Title: Protein content of human THP-1-derived macrophages prepared by in-solution digestion (1 to 387 of 1549)

THP-1 is a human acute monocytic leukaemia cell line that can be differentiated in culture into macrophage-like cells. These cells were lysed and their proteins digested in solution before label-free shotgun mass spectrometry. The study compared this with other sample-preparation protocols, gel-based and filter-assisted, to judge how the choice of method affects the proteins recovered.

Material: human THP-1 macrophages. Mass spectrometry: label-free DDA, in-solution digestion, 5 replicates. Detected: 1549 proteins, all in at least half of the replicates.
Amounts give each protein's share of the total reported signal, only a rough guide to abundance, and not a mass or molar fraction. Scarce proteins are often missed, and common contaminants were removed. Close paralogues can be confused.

1. ACTG1	8%
2. CAP1	3.5%
3. S100A11	2.3%
4. TMSB4X	2.1%
5. ACTC1/ACTA1/ACTA2/…	1.7%
6. FABP4	1.5%
7. EEF1A1/EEF1A1P5	1.4%
8. H2BC14	1.4%
9. PPIA	1.3%
10. LGALS1	1.2%
11. VIM	1.1%
12. CA2	1.1%
13. H2AC14/H2AC12/H2AJ/…	1.1%
14. CFL1	0.98%
15. PKM	0.96%
16. ALDOA	0.92%
17. FABP5	0.83%
18. ENO1	0.74%
19. HSP90AB1	0.64%
20. GAPDH	0.62%
21. TUBA1C	0.54%
22. H3C15	0.53%
23. SH3BGRL3	0.53%
24. TUBB	0.5%
25. H4C1	0.49%
26. GSN	0.46%
27. PDIA3	0.43%
28. LCP1	0.43%
29. IL1B	0.43%
30. HSPA1A/HSPA1B	0.42%
31. PFN1	0.41%
32. PGK1	0.38%
33. S100A4	0.37%
34. HSPD1	0.37%
35. GSTP1	0.35%
36. ANXA5	0.35%
37. NPM1	0.34%
38. YWHAZ	0.33%
39. MYL6	0.31%
40. RPLP1	0.31%
41. TXN	0.3%
42. RNH1	0.29%
43. CLIC1	0.28%
44. S100A6	0.28%
45. HSPA8	0.28%
46. SOD2	0.28%
47. TAGLN2	0.28%
48. TMSB10	0.27%
49. EEF2	0.26%
50. P4HB	0.26%
51. HNRNPA1	0.26%
52. CORO1A	0.26%
53. TUBB2C	0.26%
54. ARHGDIB	0.25%
55. MSN	0.25%
56. ATP5F1A	0.25%
57. TLN1	0.25%
58. ATP5F1B	0.24%
59. TUBA4A	0.24%
60. CALR	0.24%
61. HSPA5	0.23%
62. CALM1/CALM2/CALM3	0.23%
63. MDH2	0.23%
64. ANXA2/ANXA2P2	0.22%
65. MIF	0.22%
66. PGAM1	0.22%
67. MYH9	0.21%
68. H1-4/H1-2/H1-1	0.21%
69. EEF1D	0.21%
70. ACTN1	0.2%
71. RPS12	0.2%
72. VDAC1	0.2%
73. RAC2	0.2%
74. PRDX3	0.2%
75. WDR1	0.2%
76. ACTR3	0.2%
77. YWHAB	0.2%
78. ITGB2	0.2%
79. HNRNPA2B1	0.19%
80. TUBA1A/TUBA3D/TUBA3C	0.19%
81. CAPG	0.19%
82. HNRNPK	0.19%
83. CAPZA1	0.19%
84. HSPB1	0.18%
85. RPS27A	0.18%
86. HNRNPU	0.18%
87. HSPE1	0.18%
88. HSP90AA1	0.18%
89. PSAP	0.18%
90. CCT2	0.17%
91. LDHA	0.17%
92. PRDX1	0.17%
93. HSP90B1	0.17%
94. ZMPSTE24	0.17%
95. RAB1A	0.17%
96. LMNA	0.16%
97. VDAC2	0.16%
98. NAP1L1	0.16%
99. RPS17	0.16%
100. COMT	0.16%
101. TPI1	0.16%
102. PLAUR	0.16%
103. EEF1B2	0.16%
104. ALDOC	0.16%
105. HNRNPH1	0.16%
106. CTSD	0.15%
107. RPS5	0.15%
108. PDIA6	0.15%
109. RAP1B/RAP1BL	0.15%
110. H1-5	0.15%
111. H2BC26	0.15%
112. EEF1G	0.15%
113. VCP	0.15%
114. CCL20	0.15%
115. GDI2	0.14%
116. ARPC1B	0.14%
117. RPSA	0.14%
118. TPT1	0.14%
119. ARHGDIA	0.14%
120. PNP	0.14%
121. ARPC5	0.14%
122. TALDO1	0.14%
123. SOD1	0.14%
124. AK2	0.14%
125. PPIF	0.14%
126. CAPZB	0.14%
127. EIF4A1	0.14%
128. CDC42	0.14%
129. HNRNPD	0.14%
130. ANXA1	0.14%
131. ABRACL	0.14%
132. SLC25A5	0.13%
133. COTL1	0.13%
134. PGD	0.13%
135. CXCL8	0.13%
136. RPL22	0.13%
137. NME2	0.13%
138. PTMA	0.12%
139. ACTR2	0.12%
140. HNRNPA3	0.12%
141. SQOR	0.12%
142. TSPO	0.12%
143. HMGB1/HMGB1P1	0.12%
144. RAN	0.12%
145. TKT	0.12%
146. RAB5C	0.12%
147. LASP1	0.12%
148. RAB6A/RAB6B	0.12%
149. TPP1	0.12%
150. FSCN1	0.12%
151. CANX	0.12%
152. MACROH2A1	0.11%
153. PSMA5	0.11%
154. MYL12A/MYL12B	0.11%
155. PLEK	0.11%
156. LDHB	0.11%
157. ANPEP	0.11%
158. SLC25A3	0.11%
159. TWF2	0.11%
160. NCL	0.11%
161. PSME2	0.11%
162. SYNCRIP	0.11%
163. RPS10	0.11%
164. RPS21	0.11%
165. IDH2	0.11%
166. HNRNPC	0.11%
167. PARK7	0.11%
168. SLC25A6/SLC25A4	0.1%
169. STIP1	0.1%
170. FERMT3	0.1%
171. WARS1	0.1%
172. MDH1	0.1%
173. GLO1	0.1%
174. ARPC3	0.1%
175. RHOA	0.1%
176. RPS20	0.1%
177. RPS19	0.1%
178. GNB1	0.1%
179. PTBP1	0.1%
180. YWHAG	0.1%
181. RPS13	0.099%
182. RAB7A	0.098%
183. RPS7	0.098%
184. VASP	0.098%
185. PCBP1	0.097%
186. BCAP31	0.096%
187. CLTC	0.096%
188. PPP2R1A	0.096%
189. RACK1	0.095%
190. PABPC4	0.095%
191. CTSB	0.095%
192. GANAB	0.095%
193. RPL7	0.095%
194. EIF1	0.094%
195. CTSL	0.093%
196. LGALS3	0.093%
197. HNRNPA0	0.092%
198. UBA1	0.092%
199. CAT	0.092%
200. ANP32A	0.091%
201. HADHA	0.09%
202. APRT	0.09%
203. CCT5	0.09%
204. PHGDH	0.09%
205. H2AC6/H2AC25/H2AC4	0.089%
206. PSME1	0.089%
207. PPIB	0.088%
208. RPS8	0.087%
209. HSPA9	0.086%
210. ERP29	0.086%
211. ERH	0.085%
212. ARPC4	0.085%
213. HINT1	0.084%
214. RPL18	0.084%
215. HADHB	0.084%
216. H2BC19P/H2BC20P	0.082%
217. HNRNPDL	0.082%
218. DPYSL2	0.081%
219. PSMA2	0.081%
220. B2M	0.08%
221. CCT3	0.08%
222. UQCRH	0.08%
223. RPL10	0.08%
224. HNRNPM	0.079%
225. ZYX	0.078%
226. GRN	0.078%
227. TCP1	0.078%
228. PRDX6	0.078%
229. PLIN3	0.078%
230. TMED10	0.077%
231. ARF1/ARF3	0.077%
232. RPL7A	0.077%
233. PPT1	0.076%
234. RPN1	0.076%
235. SRSF3	0.076%
236. CCT6A	0.076%
237. ITGA5	0.075%
238. CCT8	0.075%
239. MTPN	0.075%
240. GNAI2	0.075%
241. IFI30	0.075%
242. SCARB2	0.075%
243. RPL17	0.075%
244. GARS1	0.074%
245. ITGB1	0.073%
246. AZU1	0.073%
247. CACYBP	0.073%
248. UQCRC1	0.073%
249. ATP6V1A	0.073%
250. PTGES3	0.073%
251. RPL8	0.071%
252. CD81	0.07%
253. YWHAQ	0.07%
254. AARS1	0.07%
255. SFPQ	0.07%
256. CCT7	0.069%
257. TXNRD1	0.069%
258. RPL12	0.069%
259. RPL4	0.069%
260. RAB1B	0.069%
261. GSTO1	0.069%
262. RHOC	0.068%
263. EIF5A/EIF5AL1/EIF5A2	0.068%
264. RPL27A	0.068%
265. GLUD1	0.067%
266. ITGB5	0.067%
267. Glucose-6-phosphate isomerase (B4DVJ0)	0.067%
268. NONO	0.067%
269. RTN4	0.066%
270. MAN2B1	0.066%
271. ACTN4	0.066%
272. RPL15	0.066%
273. XRCC6	0.066%
274. SRSF2	0.065%
275. GPX1	0.065%
276. UBE2V1	0.065%
277. CCT4	0.065%
278. RPLP0	0.064%
279. GMFG	0.064%
280. RPS2	0.064%
281. RPS3A	0.064%
282. RPL6	0.064%
283. EHD1	0.064%
284. SSB	0.063%
285. TUFM	0.063%
286. RPL11	0.063%
287. XRCC5	0.063%
288. NUTF2	0.062%
289. HNRNPF	0.062%
290. CD44	0.062%
291. RHOG	0.062%
292. RPL3	0.062%
293. DPP7	0.061%
294. BANF1	0.061%
295. SUB1	0.061%
296. LAMP1	0.06%
297. GNB2	0.06%
298. PEBP1	0.06%
299. PRDX5	0.06%
300. IQGAP1	0.059%
301. OSTF1	0.059%
302. RPL23A	0.059%
303. HSP90AB2P	0.059%
304. RPS6	0.059%
305. TBCA	0.058%
306. RAB11B	0.058%
307. cDNA, FLJ96580, highly similar to Homo sapiens hepatoma-derived growth factor (high-mobility group protein 1-like) (HDGF), mRNA (B2RDE8)	0.058%
308. ALCAM	0.057%
309. EIF3L	0.057%
310. DYNLL1	0.057%
311. RPL13	0.057%
312. G6PD	0.056%
313. GDF15	0.056%
314. CYC1	0.056%
315. PRKCSH	0.056%
316. H2AC21	0.056%
317. HYOU1	0.056%
318. ENO2	0.056%
319. ECH1	0.056%
320. KYNU	0.056%
321. RPS15A	0.056%
322. FKBP1A	0.054%
323. HCLS1	0.054%
324. RPL38	0.054%
325. RPS24	0.054%
326. RPS18	0.054%
327. ACLY	0.054%
328. PSMA6	0.054%
329. RPL9	0.054%
330. EPRS1	0.054%
331. KPNB1	0.054%
332. RPS4X	0.054%
333. BTF3L4	0.053%
334. NIBAN2	0.053%
335. CTSG	0.053%
336. PGLS	0.053%
337. PSMC4	0.053%
338. ANXA6	0.053%
339. ARPC2	0.052%
340. ACTB	0.052%
341. RPLP2	0.052%
342. CDC37	0.052%
343. PGM2	0.052%
344. RBM3	0.052%
345. RPL10A	0.052%
346. COX5A	0.052%
347. SNRPG/SNRPGP15	0.051%
348. CSRP1	0.051%
349. SHMT2	0.051%
350. RPS11	0.051%
351. TIMP1	0.051%
352. CORO1C	0.051%
353. ACAT1	0.051%
354. RPS3	0.051%
355. RPL5	0.051%
356. UBE2D3	0.05%
357. ANXA11	0.05%
358. CSE1L	0.05%
359. PSMB1	0.05%
360. HSPA4	0.05%
361. RPL30	0.05%
362. FUS	0.049%
363. RPL21	0.049%
364. RPL29	0.049%
365. HMGB2	0.049%
366. PEA15	0.049%
367. PSMA7	0.048%
368. BSG	0.048%
369. PPA2	0.048%
370. CBX3	0.048%
371. MATR3	0.048%
372. CLTA	0.048%
373. SRP9	0.048%
374. FTL	0.047%
375. VAT1	0.047%
376. DHX9	0.047%
377. RAB10	0.047%
378. EFHD2	0.047%
379. HSPH1	0.047%
380. ATP1A1	0.047%
381. SEC22B	0.047%
382. NACA	0.046%
383. RPL32	0.046%
384. IMMT	0.046%
385. TPD52L2	0.046%
386. PRDX2	0.046%
387. ECHS1	0.046%

Cytoskeletal proteins lead the list: cytoplasmic actin, thymosin beta-4, cofilin-1, profilin-1 and vimentin, alongside glycolytic enzymes and histones. Proteins typical of macrophages rank high too, including the lipid chaperones FABP4 and FABP5, the leukocyte actin-bundler plastin-2 and interleukin-1 beta. Muscle alpha-actins share most of their peptides with cytoplasmic actin, so their signal here probably reflects the cytoplasmic forms.